== Bos taurus COL18A1, COL18A1 protein [F1N6W9] ==

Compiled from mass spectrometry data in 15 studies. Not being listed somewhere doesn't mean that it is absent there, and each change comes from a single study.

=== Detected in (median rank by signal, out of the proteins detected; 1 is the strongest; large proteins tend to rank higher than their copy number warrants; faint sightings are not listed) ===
• testis: rank 53 of 4400 (1 study)
• anterior pituitary: rank 450 of 3800 (1 study)
• milk (Bos mutus with Bos taurus): rank 190 of 410 (1 study)
• arcuate nucleus: rank 700 of 4300 (1 study)
• milk: rank 230 of 410 (2 studies, 200 to 250)
• kidney: rank 850 of 5200 (1 study)
• rumen epithelium: rank 720 of 3000 (1 study)
• granulosa cells: rank 960 of 4100 (1 study)
• yogurt (microbial community with Bos taurus): rank 360 of 580 (1 study)
• cottage cheese (microbial community with Bos taurus): rank 430 of 700 (1 study)
• submandibular gland: rank 950 of 3100 (1 study)
• vitreous humor: rank 610 of 1200 (1 study)
• MDBK cells: rank 1700 of 3100 (1 study)
• MDBK cells (Bos taurus with Caprine alphaherpesvirus 1): rank 1900 of 3100 (1 study)
• myoblasts: rank 2800 of 4800 (1 study)

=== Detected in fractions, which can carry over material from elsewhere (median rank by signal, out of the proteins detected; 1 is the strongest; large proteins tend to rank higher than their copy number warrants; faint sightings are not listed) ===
• endometrium, decellularized extracellular matrix: rank 76 of 1900 (1 study)
• ovarian medulla, decellularized extracellular matrix: rank 110 of 2200 (1 study)
• oviduct, decellularized extracellular matrix: rank 120 of 2500 (1 study)
• ovarian cortex, decellularized extracellular matrix: rank 120 of 1900 (1 study)
• bone, hydroxylamine extract of residue: rank 80 of 290 (1 study)

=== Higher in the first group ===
• estrous cycle day >18 vs day 13-17 (regression), in corpus luteum of German Fleckvieh dairy cows: 14x (n=8)
• conventional differentiation medium vs undifferentiated myoblasts in myoblast medium, in primary bovine myoblast lines derived from skeletal muscle and expanded in culture: 1.4x (n=2)